# Danio rerio mafk Transcription factor MafK isoform X1

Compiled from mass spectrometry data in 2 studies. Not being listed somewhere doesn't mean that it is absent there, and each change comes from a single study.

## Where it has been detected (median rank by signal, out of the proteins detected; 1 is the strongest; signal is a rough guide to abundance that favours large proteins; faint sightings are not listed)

PAC2 cells [rank 3300 of 6400 (1 study)]
larva [rank 4000 of 6000 (1 study)]

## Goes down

day 14 (stationary phase) vs day 8 (exponential phase), in zebrafish PAC2 embryonic cell line cultured cells: quantified only in day 8 (n=4)
day 28 (late stationary phase) vs day 4 (early exponential phase), in zebrafish PAC2 embryonic cell line cultured cells: quantified only in day 4 (n=3)
day 18 (early stationary phase) vs day 7 (mid-exponential phase), in zebrafish PAC2 embryonic cell line cultured cells: quantified only in day 7 (n=3)